Flavobacterium johnsoniae Phosphoribosylformylglycinamidine synthase (purL)

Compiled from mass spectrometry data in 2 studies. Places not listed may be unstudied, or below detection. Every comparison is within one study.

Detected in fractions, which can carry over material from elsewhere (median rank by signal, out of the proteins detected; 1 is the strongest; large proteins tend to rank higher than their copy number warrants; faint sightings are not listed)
- cultured cells, soluble fraction | no. 7 of 2400 (1 study)
- cultured cells, culture medium | no. 130 of 1200 (1 study)
- cultured cells, membranes | no. 200 of 1800 (1 study)
- cultured cells, outer membrane | no. 490 of 1800 (1 study)